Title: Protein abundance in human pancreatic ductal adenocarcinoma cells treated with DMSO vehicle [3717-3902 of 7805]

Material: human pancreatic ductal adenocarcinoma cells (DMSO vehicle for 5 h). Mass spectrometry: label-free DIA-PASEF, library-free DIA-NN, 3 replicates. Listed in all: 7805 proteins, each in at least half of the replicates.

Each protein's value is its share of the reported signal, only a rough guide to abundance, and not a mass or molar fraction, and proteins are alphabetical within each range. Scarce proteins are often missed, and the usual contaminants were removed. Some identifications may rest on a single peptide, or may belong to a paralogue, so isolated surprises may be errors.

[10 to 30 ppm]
{"symbol": "ACAD10", "accession": "Q6JQN1", "description": "Acyl-CoA dehydrogenase family member 10"}
{"symbol": "ACSS2", "accession": "Q9NR19", "description": "Acetyl-coenzyme A synthetase, cytoplasmic"}
{"symbol": "ACTR1B", "accession": "P42025", "description": "Beta-centractin"}
{"symbol": "ADAM15", "accession": "Q13444", "description": "Disintegrin and metalloproteinase domain-containing protein 15"}
{"symbol": "AGAP3", "accession": "Q96P47", "description": "Arf-GAP with GTPase, ANK repeat and PH domain-containing protein 3"}
{"symbol": "AK5", "accession": "Q9Y6K8", "description": "Adenylate kinase isoenzyme 5"}
{"symbol": "AKAP9", "accession": "Q99996", "description": "A-kinase anchor protein 9"}
{"symbol": "ALG11", "accession": "Q2TAA5", "description": "GDP-Man:Man(3)GlcNAc(2)-PP-Dol alpha-1,2-mannosyltransferase"}
{"symbol": "ALG3", "accession": "Q92685", "description": "Dol-P-Man:Man(5)GlcNAc(2)-PP-Dol alpha-1,3-mannosyltransferase"}
{"symbol": "APBA2", "accession": "Q99767", "description": "Amyloid-beta A4 precursor protein-binding family A member 2"}
{"symbol": "APLP2", "accession": "Q06481", "description": "Amyloid beta precursor like protein 2"}
{"symbol": "APPL1", "accession": "Q9UKG1", "description": "DCC-interacting protein 13-alpha"}
{"symbol": "ARG2", "accession": "P78540", "description": "Arginase-2, mitochondrial"}
{"symbol": "ARHGAP35", "accession": "Q9NRY4", "description": "Rho GTPase-activating protein 35"}
{"symbol": "ARIH1", "accession": "Q9Y4X5", "description": "E3 ubiquitin-protein ligase ARIH1"}
{"symbol": "ARL4C", "accession": "P56559", "description": "ADP-ribosylation factor-like protein 4C"}
{"symbol": "ARL6IP6", "accession": "Q8N6S5", "description": "ADP-ribosylation factor-like protein 6-interacting protein 6"}
{"symbol": "ARSA", "accession": "P15289", "description": "Arylsulfatase A"}
{"symbol": "ASH1L", "accession": "Q9NR48", "description": "Histone-lysine N-methyltransferase ASH1L"}
{"symbol": "ASS1", "accession": "P00966", "description": "Argininosuccinate synthase"}
{"symbol": "ATP6AP2", "accession": "O75787", "description": "Renin receptor"}
{"symbol": "AVL9", "accession": "Q8NBF6", "description": "Late secretory pathway protein AVL9 homolog"}
{"symbol": "BAZ1A", "accession": "Q9NRL2", "description": "Bromodomain adjacent to zinc finger domain protein 1A"}
{"symbol": "BIRC6", "accession": "Q9NR09", "description": "Dual E2 ubiquitin-conjugating enzyme/E3 ubiquitin-protein ligase BIRC6"}
{"symbol": "CCDC51", "accession": "Q96ER9", "description": "Mitochondrial potassium channel"}
{"symbol": "CEP43", "accession": "O95684", "description": "Centrosomal protein 43"}
{"symbol": "CHD2", "accession": "O14647", "description": "Chromodomain-helicase-DNA-binding protein 2"}
{"symbol": "CKB", "accession": "P12277", "description": "Creatine kinase B-type"}
{"symbol": "COL6A1", "accession": "P12109", "description": "Collagen alpha-1(VI) chain"}
{"symbol": "COMMD9", "accession": "Q9P000", "description": "COMM domain-containing protein 9"}
{"symbol": "COPS6", "accession": "Q7L5N1", "description": "COP9 signalosome complex subunit 6"}
{"symbol": "CTDP1", "accession": "Q9Y5B0", "description": "RNA polymerase II subunit A C-terminal domain phosphatase"}
{"symbol": "CTU1", "accession": "Q7Z7A3", "description": "Cytoplasmic tRNA 2-thiolation protein 1"}
{"symbol": "CUL4A", "accession": "Q13619", "description": "Cullin-4A"}
{"symbol": "CWC25", "accession": "Q9NXE8", "description": "Pre-mRNA-splicing factor CWC25 homolog"}
{"symbol": "CYP4F11", "accession": "Q9HBI6", "description": "Cytochrome P450 4F11"}
{"symbol": "DCK", "accession": "P27707", "description": "Deoxycytidine kinase"}
{"symbol": "DCP1A", "accession": "Q9NPI6", "description": "mRNA-decapping enzyme 1A"}
{"symbol": "DCUN1D1", "accession": "Q96GG9", "description": "DCN1-like protein 1"}
{"symbol": "DHRS11", "accession": "Q6UWP2", "description": "Dehydrogenase/reductase SDR family member 11"}
{"symbol": "DNAJC3", "accession": "Q13217", "description": "DnaJ homolog subfamily C member 3"}
{"symbol": "ELOA", "accession": "Q14241", "description": "Elongin-A"}
{"symbol": "EPB41L1", "accession": "Q9H4G0", "description": "Band 4.1-like protein 1"}
{"symbol": "EXOC3", "accession": "O60645", "description": "Exocyst complex component 3"}
{"symbol": "FAR1", "accession": "Q8WVX9", "description": "Fatty acyl-CoA reductase 1"}
{"symbol": "FBXL12", "accession": "Q9NXK8", "description": "F-box/LRR-repeat protein 12"}
{"symbol": "FOXK2", "accession": "Q01167", "description": "Forkhead box protein K2"}
{"symbol": "FOXRED1", "accession": "Q96CU9", "description": "FAD-dependent oxidoreductase domain-containing protein 1"}
{"symbol": "FYTTD1", "accession": "Q96QD9", "description": "UAP56-interacting factor"}
{"symbol": "GALK2", "accession": "Q01415", "description": "N-acetylgalactosamine kinase"}
{"symbol": "GALNS", "accession": "P34059", "description": "N-acetylgalactosamine-6-sulfatase"}
{"symbol": "GAN", "accession": "Q9H2C0", "description": "Gigaxonin"}
{"symbol": "GATB", "accession": "O75879", "description": "Glutamyl-tRNA(Gln) amidotransferase subunit B, mitochondrial"}
{"symbol": "GGA1", "accession": "Q9UJY5", "description": "ADP-ribosylation factor-binding protein GGA1"}
{"symbol": "GGH", "accession": "Q92820", "description": "Gamma-glutamyl hydrolase"}
{"symbol": "GOLPH3L", "accession": "Q9H4A5", "description": "Golgi phosphoprotein 3-like"}
{"symbol": "GOPC", "accession": "Q9HD26", "description": "Golgi-associated PDZ and coiled-coil motif-containing protein"}
{"symbol": "GPR108", "accession": "Q9NPR9", "description": "Protein GPR108"}
{"symbol": "GRIPAP1", "accession": "Q4V328", "description": "GRIP1-associated protein 1"}
{"symbol": "GRN", "accession": "P28799", "description": "Progranulin"}
{"symbol": "GSTM3", "accession": "P21266", "description": "Glutathione S-transferase Mu 3"}
{"symbol": "GUF1", "accession": "Q8N442", "description": "Translation factor GUF1, mitochondrial"}
{"symbol": "HAUS5", "accession": "O94927", "description": "HAUS augmin-like complex subunit 5"}
{"symbol": "HDHD2", "accession": "Q9H0R4", "description": "Haloacid dehalogenase-like hydrolase domain-containing protein 2"}
{"symbol": "HECTD3", "accession": "Q5T447", "description": "E3 ubiquitin-protein ligase HECTD3"}
{"symbol": "HFE", "accession": "Q30201", "description": "Hereditary hemochromatosis protein"}
{"symbol": "HOMER3", "accession": "Q9NSC5", "description": "Homer protein homolog 3"}
{"symbol": "HPDL", "accession": "Q96IR7", "description": "4-hydroxyphenylpyruvate dioxygenase-like protein"}
{"symbol": "HSF1", "accession": "Q00613", "description": "Heat shock factor protein 1"}
{"symbol": "IFRD2", "accession": "Q12894", "description": "Interferon-related developmental regulator 2"}
{"symbol": "INTS3", "accession": "Q68E01", "description": "Integrator complex subunit 3"}
{"symbol": "IQCG", "accession": "Q9H095", "description": "Dynein regulatory complex protein 9"}
{"symbol": "ISG20L2", "accession": "Q9H9L3", "description": "Interferon-stimulated 20 kDa exonuclease-like 2"}
{"symbol": "JMY", "accession": "Q8N9B5", "description": "Junction-mediating and -regulatory protein"}
{"symbol": "KIFC1", "accession": "Q9BW19", "description": "Kinesin-like protein KIFC1"}
{"symbol": "KYAT1", "accession": "Q16773", "description": "Kynurenine--oxoglutarate transaminase 1"}
{"symbol": "LAMTOR2", "accession": "Q9Y2Q5", "description": "Ragulator complex protein LAMTOR2"}
{"symbol": "LLPH", "accession": "Q9BRT6", "description": "Protein LLP homolog"}
{"symbol": "LPIN1", "accession": "Q14693", "description": "Phosphatidate phosphatase LPIN1"}
{"symbol": "LSM14A", "accession": "Q8ND56", "description": "Protein LSM14 homolog A"}
{"symbol": "LTV1", "accession": "Q96GA3", "description": "Protein LTV1 homolog"}
{"symbol": "LZIC", "accession": "Q8WZA0", "description": "Protein LZIC"}
{"symbol": "LZTFL1", "accession": "Q9NQ48", "description": "Leucine zipper transcription factor-like protein 1"}
{"symbol": "MAD1L1", "accession": "Q9Y6D9", "description": "Mitotic spindle assembly checkpoint protein MAD1"}
{"symbol": "MAPK9", "accession": "P45984", "description": "Mitogen-activated protein kinase 9"}
{"symbol": "MB21D2", "accession": "Q8IYB1", "description": "Nucleotidyltransferase MB21D2"}
{"symbol": "MEAK7", "accession": "Q6P9B6", "description": "MTOR-associated protein MEAK7"}
{"symbol": "MED23", "accession": "Q9ULK4", "description": "Mediator of RNA polymerase II transcription subunit 23"}
{"symbol": "MESD", "accession": "Q14696", "description": "LRP chaperone MESD"}
{"symbol": "MMTAG2", "accession": "Q9BU76", "description": "Multiple myeloma tumor-associated protein 2"}
{"symbol": "MRPL55", "accession": "Q7Z7F7", "description": "Large ribosomal subunit protein mL55"}
{"symbol": "MRPL57", "accession": "Q9BQC6", "description": "Large ribosomal subunit protein mL63"}
{"symbol": "MRPL9", "accession": "Q9BYD2", "description": "Large ribosomal subunit protein bL9m"}
{"symbol": "MRPS10", "accession": "P82664", "description": "Small ribosomal subunit protein uS10m"}
{"symbol": "MRPS14", "accession": "O60783", "description": "Small ribosomal subunit protein uS14m"}
{"symbol": "MSRB2", "accession": "Q9Y3D2", "description": "Methionine-R-sulfoxide reductase B2, mitochondrial"}
{"symbol": "MTCL1", "accession": "Q9Y4B5", "description": "Microtubule cross-linking factor 1"}
{"symbol": "MTMR1", "accession": "Q13613", "description": "Phosphatidylinositol-3-phosphate phosphatase MTMR1"}
{"symbol": "MVB12A", "accession": "Q96EY5", "description": "Multivesicular body subunit 12A"}
{"symbol": "NARS2", "accession": "Q96I59", "description": "Asparaginyl-tRNA synthetase"}
{"symbol": "NBN", "accession": "O60934", "description": "Nibrin"}
{"symbol": "NEK5", "accession": "Q6P3R8", "description": "Serine/threonine-protein kinase Nek5"}
{"symbol": "NFYC", "accession": "Q13952", "description": "Nuclear transcription factor Y subunit gamma"}
{"symbol": "ODR4", "accession": "Q5SWX8", "description": "Protein odr-4 homolog"}
{"symbol": "ORC5", "accession": "O43913", "description": "Origin recognition complex subunit 5"}
{"symbol": "OSBPL2", "accession": "Q9H1P3", "description": "Oxysterol-binding protein-related protein 2"}
{"symbol": "PBRM1", "accession": "Q86U86", "description": "Protein polybromo-1"}
{"symbol": "PCID2", "accession": "Q5JVF3", "description": "PCI domain-containing protein 2"}
{"symbol": "PCYOX1L", "accession": "Q8NBM8", "description": "Prenylcysteine oxidase 1-like"}
{"symbol": "PGM3", "accession": "O95394", "description": "Phosphoacetylglucosamine mutase"}
{"symbol": "PHLDA1", "accession": "Q8WV24", "description": "Pleckstrin homology-like domain family A member 1"}
{"symbol": "PIAS4", "accession": "Q8N2W9", "description": "E3 SUMO-protein ligase PIAS4"}
{"symbol": "PIP4K2C", "accession": "Q8TBX8", "description": "Phosphatidylinositol 5-phosphate 4-kinase type-2 gamma"}
{"symbol": "PIP5K1A", "accession": "Q99755", "description": "Phosphatidylinositol 4-phosphate 5-kinase type-1 alpha"}
{"symbol": "PLGRKT", "accession": "Q9HBL7", "description": "Plasminogen receptor (KT)"}
{"symbol": "PLXND1", "accession": "Q9Y4D7", "description": "Plexin-D1"}
{"symbol": "PPM1B", "accession": "O75688", "description": "Protein phosphatase 1B"}
{"symbol": "PPP4R3A", "accession": "Q6IN85", "description": "Serine/threonine-protein phosphatase 4 regulatory subunit 3A"}
{"symbol": "PRIM2", "accession": "P49643", "description": "DNA primase large subunit"}
{"symbol": "PRKAG2", "accession": "Q9UGJ0", "description": "5'-AMP-activated protein kinase subunit gamma-2"}
{"symbol": "PRKCD", "accession": "Q05655", "description": "Protein kinase C delta type"}
{"symbol": "PROCR", "accession": "Q9UNN8", "description": "Endothelial protein C receptor"}
{"symbol": "PUDP", "accession": "Q08623", "description": "Pseudouridine-5'-phosphatase"}
{"symbol": "QPCTL", "accession": "Q9NXS2", "description": "Glutaminyl-peptide cyclotransferase-like protein"}
{"symbol": "QRSL1", "accession": "Q9H0R6", "description": "Glutamyl-tRNA(Gln) amidotransferase subunit A, mitochondrial"}
{"symbol": "QSOX1", "accession": "O00391", "description": "Sulfhydryl oxidase 1"}
{"symbol": "RAB4A", "accession": "P20338", "description": "Ras-related protein Rab-4A"}
{"symbol": "RABGGTA", "accession": "Q92696", "description": "Geranylgeranyl transferase type-2 subunit alpha"}
{"symbol": "RAD23A", "accession": "P54725", "description": "UV excision repair protein RAD23 homolog A"}
{"symbol": "REEP4", "accession": "Q9H6H4", "description": "Receptor expression-enhancing protein 4"}
{"symbol": "RETSAT", "accession": "Q6NUM9", "description": "All-trans-retinol 13,14-reductase"}
{"symbol": "RMC1", "accession": "Q96DM3", "description": "Regulator of MON1-CCZ1 complex"}
{"symbol": "RPP25", "accession": "Q9BUL9", "description": "Ribonuclease P protein subunit p25"}
{"symbol": "RRAGA", "accession": "Q7L523", "description": "Ras-related GTP-binding protein A"}
{"symbol": "RRAS2", "accession": "P62070", "description": "Ras-related protein R-Ras2"}
{"symbol": "RRM2B", "accession": "Q7LG56", "description": "Ribonucleoside-diphosphate reductase subunit M2 B"}
{"symbol": "RRP7A", "accession": "Q9Y3A4", "description": "Ribosomal RNA-processing protein 7 homolog A"}
{"symbol": "RWDD1", "accession": "Q9H446", "description": "RWD domain-containing protein 1"}
{"symbol": "SAMD1", "accession": "Q6SPF0", "description": "Sterile alpha motif domain-containing protein 1"}
{"symbol": "SCAF8", "accession": "Q9UPN6", "description": "SR-related and CTD-associated factor 8"}
{"symbol": "SEL1L", "accession": "Q9UBV2", "description": "Protein sel-1 homolog 1"}
{"symbol": "SERPINF1", "accession": "P36955", "description": "Pigment epithelium-derived factor"}
{"symbol": "SESN2", "accession": "P58004", "description": "Sestrin-2"}
{"symbol": "SETD7", "accession": "Q8WTS6", "description": "Histone-lysine N-methyltransferase SETD7"}
{"symbol": "SFXN4", "accession": "Q6P4A7", "description": "Sideroflexin-4"}
{"symbol": "SGK1", "accession": "O00141", "description": "Serine/threonine-protein kinase Sgk1"}
{"symbol": "SGPP1", "accession": "Q9BX95", "description": "Sphingosine-1-phosphate phosphatase 1"}
{"symbol": "SLC12A9", "accession": "Q9BXP2", "description": "Solute carrier family 12 member 9"}
{"symbol": "SLC35F6", "accession": "Q8N357", "description": "Solute carrier family 35 member F6"}
{"symbol": "SMAD5", "accession": "Q99717", "description": "Mothers against decapentaplegic homolog 5"}
{"symbol": "SNX18", "accession": "Q96RF0", "description": "Sorting nexin-18"}
{"symbol": "SPG7", "accession": "Q9UQ90", "description": "Mitochondrial inner membrane m-AAA protease component paraplegin"}
{"symbol": "STAM2", "accession": "O75886", "description": "Signal transducing adapter molecule 2"}
{"symbol": "STX5", "accession": "Q13190", "description": "Syntaxin-5"}
{"symbol": "SUPT3H", "accession": "O75486", "description": "Transcription initiation protein SPT3 homolog"}
{"symbol": "SYNE2", "accession": "Q8WXH0", "description": "Nesprin-2"}
{"symbol": "SYNGR1", "accession": "O43759", "description": "Synaptogyrin-1"}
{"symbol": "TAF12", "accession": "Q16514", "description": "Transcription initiation factor TFIID subunit 12"}
{"symbol": "TAOK2", "accession": "Q9UL54", "description": "Serine/threonine-protein kinase TAO2"}
{"symbol": "TBK1", "accession": "Q9UHD2", "description": "Serine/threonine-protein kinase TBK1"}
{"symbol": "TFCP2", "accession": "Q12800", "description": "Alpha-globin transcription factor CP2"}
{"symbol": "TGS1", "accession": "Q96RS0", "description": "Trimethylguanosine synthase"}
{"symbol": "TK2", "accession": "O00142", "description": "Thymidine kinase 2, mitochondrial"}
{"symbol": "TMBIM1", "accession": "Q969X1", "description": "Protein lifeguard 3"}
{"symbol": "TMEM68", "accession": "Q96MH6", "description": "DGAT1/2-independent enzyme synthesizing storage lipids"}
{"symbol": "TOP3A", "accession": "Q13472", "description": "DNA topoisomerase 3-alpha"}
{"symbol": "TP53BP2", "accession": "Q13625", "description": "Apoptosis-stimulating of p53 protein 2"}
{"symbol": "TRIM33", "accession": "Q9UPN9", "description": "E3 ubiquitin-protein ligase TRIM33"}
{"symbol": "TSC2", "accession": "P49815", "description": "Tuberin"}
{"symbol": "UBE2J1", "accession": "Q9Y385", "description": "Ubiquitin-conjugating enzyme E2 J1"}
{"symbol": "UBR3", "accession": "Q6ZT12", "description": "E3 ubiquitin-protein ligase UBR3"}
{"symbol": "UBTD1", "accession": "Q9HAC8", "description": "Ubiquitin domain-containing protein 1"}
{"symbol": "USE1", "accession": "Q9NZ43", "description": "Vesicle transport protein USE1"}
{"symbol": "VPS37A", "accession": "Q8NEZ2", "description": "Vacuolar protein sorting-associated protein 37A"}
{"symbol": "VPS53", "accession": "Q5VIR6", "description": "Vacuolar protein sorting-associated protein 53 homolog"}
{"symbol": "WIPI2", "accession": "Q9Y4P8", "description": "WD repeat domain phosphoinositide-interacting protein 2"}
{"symbol": "YAP1", "accession": "P46937", "description": "Transcriptional coactivator YAP1"}
{"symbol": "YEATS2", "accession": "Q9ULM3", "description": "YEATS domain-containing protein 2"}
{"symbol": "ZC3H4", "accession": "Q9UPT8", "description": "Zinc finger CCCH domain-containing protein 4"}
{"symbol": "ZC3H7B", "accession": "Q9UGR2", "description": "Zinc finger CCCH domain-containing protein 7B"}
{"symbol": "ZKSCAN1", "accession": "P17029", "description": "Zinc finger protein with KRAB and SCAN domains 1"}
{"symbol": "ZNF281", "accession": "Q9Y2X9", "description": "Zinc finger protein 281"}
{"symbol": "ZNF384", "accession": "Q8TF68", "description": "Zinc finger protein 384"}
{"symbol": "ZNF512B", "accession": "Q96KM6", "description": "Zinc finger protein 512B"}
{"symbol": "ZNF629", "accession": "Q9UEG4", "description": "Zinc finger protein 629"}
{"symbol": "ZNHIT2", "accession": "Q9UHR6", "description": "Zinc finger HIT domain-containing protein 2"}